== Arabidopsis thaliana UCH2 – Ubiquitin carboxyl-terminal hydrolase 2 ==

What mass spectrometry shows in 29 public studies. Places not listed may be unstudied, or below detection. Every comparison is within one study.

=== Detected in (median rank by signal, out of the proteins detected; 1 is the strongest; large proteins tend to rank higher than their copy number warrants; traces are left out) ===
* seed | rank 1800 of 7800 (1 study)
* root | rank 2000 of 5700 (6 studies, 1300 to 4400)
* shoot | rank 2300 of 6000 (3 studies, 2200 to 3500)
* rosette | rank 2200 of 4600 (2 studies)
* whole plant | rank 2300 of 4800 (4 studies, 1200 to 2700)
* seedling | rank 2400 of 5000 (8 studies, middle half 2000 to 2900)
* mature pollen | rank 2200 of 3700 (1 study)
* leaf epidermis | rank 2200 of 3700 (1 study)
* leaf | rank 2400 of 3800 (2 studies, 2100 to 2700)
* leaf epidermis (Arabidopsis thaliana with Fusarium graminearum) | rank 2400 of 3600 (1 study)
* cell suspension culture | rank 3000 of 4800 (1 study)

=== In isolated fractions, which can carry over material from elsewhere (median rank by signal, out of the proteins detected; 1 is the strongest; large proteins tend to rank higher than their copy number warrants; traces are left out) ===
* cell suspension culture, soluble fraction | rank 1400 of 6000 (1 study)

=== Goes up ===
* pNHP1 line vs wild type, in leaves of 28-day-old Arabidopsis thaliana plants: quantified only in pNHP1 (n=3)
* pNHP2 line vs wild type, in leaves of 28-day-old Arabidopsis thaliana plants: quantified only in pNHP2 (n=3)

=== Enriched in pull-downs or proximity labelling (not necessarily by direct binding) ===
* histone H2B-TurboID pull-down vs nuclear TurboID-YFP control, in biotin-labelled streptavidin pull-downs from transgenic Arabidopsis thaliana seedlings expressing nuclear TurboID-YFP: 5.5× (n=3)